# SLC1A2 – Amino acid transporter, Macaca fascicularis [A0A2K5VEU4]

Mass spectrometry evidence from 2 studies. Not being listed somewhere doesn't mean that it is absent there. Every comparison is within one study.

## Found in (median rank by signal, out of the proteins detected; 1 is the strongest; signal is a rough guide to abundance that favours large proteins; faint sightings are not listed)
- cerebral cortex  rank 48 of 5300 (1 study)
- spinal cord  rank 180 of 5200 (1 study)

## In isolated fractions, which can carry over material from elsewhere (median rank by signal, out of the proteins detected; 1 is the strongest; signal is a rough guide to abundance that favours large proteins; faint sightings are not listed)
- cerebral cortex, synaptosomes  rank 80 of 7900 (1 study)